Os07g0671800 Os07g0671800 protein, Oryza sativa

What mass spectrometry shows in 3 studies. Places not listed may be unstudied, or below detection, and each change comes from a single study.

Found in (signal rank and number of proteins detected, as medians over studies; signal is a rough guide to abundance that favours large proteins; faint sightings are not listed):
• cultured cells | #460 of 1900 (1 study)
• shoot (Oryza sativa with Rhizoctonia solani) | #2100 of 4300 (1 study)
• shoot | #2900 of 4300 (1 study)
• leaf | #3900 of 6200 (1 study)